# Obg-like ATPase 1 (VIT_10s0003g05020), Vitis vinifera

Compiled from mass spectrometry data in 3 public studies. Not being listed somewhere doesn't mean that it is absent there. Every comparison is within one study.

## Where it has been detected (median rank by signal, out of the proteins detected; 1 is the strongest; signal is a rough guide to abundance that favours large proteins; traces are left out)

- leaf (Vitis vinifera with Grapevine red blotch virus) [rank 600 of 3000 (1 study)]
- berry skin [rank 390 of 1000 (1 study)]
- berry mesocarp [rank 490 of 1400 (1 study)]
- leaf [rank 720 of 2900 (1 study)]
- berry skin (Vitis vinifera with Vitis labrusca) [rank 390 of 820 (1 study)]
- berry skin (Vitis vinifera with Vitis berlandieri with Vitis riparia) [rank 450 of 1000 (1 study)]
- young leaf (Vitis vinifera with Grapevine red blotch virus) [rank 840 of 2400 (1 study)]
- young leaf [rank 860 of 2400 (1 study)]
- leaf petiole (Vitis vinifera with Grapevine red blotch virus) [rank 1200 of 4000 (1 study)]
- leaf petiole [rank 1500 of 3900 (1 study)]